**PF3D7_0721800 (Uncharacterized protein), Plasmodium falciparum**

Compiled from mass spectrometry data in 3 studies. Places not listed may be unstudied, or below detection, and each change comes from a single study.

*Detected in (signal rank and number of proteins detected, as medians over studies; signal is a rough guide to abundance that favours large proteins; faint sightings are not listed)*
- gametocytes [rank 1400 of 4300 (1 study)]
- cultured cells (Plasmodium falciparum with Homo sapiens) [rank 1300 of 2500 (1 study)]
- asexual blood stage (Plasmodium falciparum with Homo sapiens) [rank 3200 of 5900 (1 study)]
- cultured cells [rank 2800 of 4200 (1 study)]